## Zea mays LOC100217011 (Peroxidase)

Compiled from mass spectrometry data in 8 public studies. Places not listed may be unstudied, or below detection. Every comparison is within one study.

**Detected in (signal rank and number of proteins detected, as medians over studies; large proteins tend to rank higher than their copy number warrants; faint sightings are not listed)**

  root (Zea mays with Herbaspirillum seropedicae)	rank 390 of 1000 (1 study)
  root	rank 730 of 2200 (3 studies, 270 to 1600)
  leaf	rank 930 of 1500 (1 study)

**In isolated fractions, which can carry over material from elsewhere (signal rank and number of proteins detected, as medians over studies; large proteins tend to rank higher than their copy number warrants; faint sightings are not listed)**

  leaf, depleted of abundant proteins	rank 320 of 2100 (1 study)

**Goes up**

  callus induced in culture from immature zygotic embryos of maize Tuxpeño VS-535 vs immature zygotic embryos of maize Tuxpeño VS-535 | callus induced from immature embryo (one month) vs immature embryo | quantified only in Callus from immature (n=3)
  leaves of popcorn (Zea mays) inbred plants at V4 stage inoculated with Bipolaris maydis | SLB-resistant line L66 vs susceptible line L51, 4 days after B. maydis inoculation | 7.5-fold (n=3)
  RuBisCO-depleted leaf extracts of maize inbred B73 | drought (10 days) vs well-watered, in inbred B73 | 1.8-fold (n=3)

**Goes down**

  leaves of popcorn maize seedlings of the osmotic-tolerant inbred line 1824-2 | PEG osmotic stress vs control in tolerant line | quantified only in Tolerant control (n=3)
  leaves of popcorn maize seedlings of the osmotic-sensitive inbred line 1877-3 | PEG osmotic stress vs control in sensitive line | 5.6-fold (n=3)